CX3C chemokine receptor 1 (Cx3cr1), Mus musculus

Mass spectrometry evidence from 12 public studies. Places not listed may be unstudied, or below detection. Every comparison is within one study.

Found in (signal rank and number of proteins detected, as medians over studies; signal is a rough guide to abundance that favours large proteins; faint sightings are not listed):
microglia | rank 2400 of 6500 (6 studies, 480 to 4200)
cortical GFP-negative cells | rank 2400 of 4700 (1 study)
cultured microglia | rank 3500 of 7000 (1 study)
dentate gyrus | rank 2900 of 4700 (1 study)
CD8+ T cells | rank 4000 of 7700 (1 study)
mast cells | rank 4600 of 6600 (1 study)

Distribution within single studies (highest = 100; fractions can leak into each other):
microglia 100, cultured microglia 24

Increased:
corpus callosum of mice | lysolecithin lesion at 7 dpi vs no injection | quantified only in 7 dpi (n=4)
corpus callosum of mice | lysolecithin lesion at 14 dpi vs no injection | quantified only in 14 dpi (n=5)
cultured primary mouse mast cells | IL-4 vs untreated | 2-fold (n=4)
cultured primary mouse mast cells | IgE and IL-4 vs untreated | 2.3-fold (n=4)

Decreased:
CD11b-positive microglia isolated from cerebrum of mice | APP NL-G-F knock-in vs wild type, 6 months old | 1.5-fold (n=3)
CD11b-positive microglia isolated from cerebrum of mice | APP NL-G-F knock-in vs wild type, 12 months old | 2.5-fold (n=3)

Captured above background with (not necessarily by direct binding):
biotinylated proteins captured from hippocampal CA1 pyramidal neurons of mice | PSD95 intrabody-TurboID vs control TurboID | 2.4-fold (n=4)

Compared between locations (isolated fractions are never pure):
Mus musculus | GFP-positive interneurons vs GFP-negative cells, both sham | 1.5-fold lower (n=6)